Title: Thymosin beta (tmsb1), Danio rerio

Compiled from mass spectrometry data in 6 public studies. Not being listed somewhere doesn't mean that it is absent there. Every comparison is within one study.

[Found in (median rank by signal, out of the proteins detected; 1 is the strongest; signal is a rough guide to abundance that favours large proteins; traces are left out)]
telencephalon — no. 120 of 420 (2 studies, 50 to 190)
gut — no. 250 of 480 (1 study)
eye — no. 600 of 2700 (1 study)
tectum and habenula — no. 330 of 720 (1 study)
sperm — no. 1700 of 4700 (1 study)
liver — no. 2400 of 5200 (1 study)